Glycine max LOC100818544 – Chaperonin CPN60-2, mitochondrial

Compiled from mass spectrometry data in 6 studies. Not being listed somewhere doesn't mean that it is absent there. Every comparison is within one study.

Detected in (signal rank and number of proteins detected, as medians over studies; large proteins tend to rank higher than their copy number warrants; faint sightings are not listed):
radicle | rank 36 of 3100 (1 study)
alternative protein food | rank 390 of 4300 (1 study)
leaf | rank 510 of 7200 (1 study)
seed | rank 530 of 3500 (1 study)
tempeh (microbial community with Glycine max) | rank 430 of 1100 (1 study)
root | rank 1200 of 5500 (1 study)
miso (microbial community with Glycine max) | rank 750 of 1200 (1 study)
tofu | rank 820 of 1300 (1 study)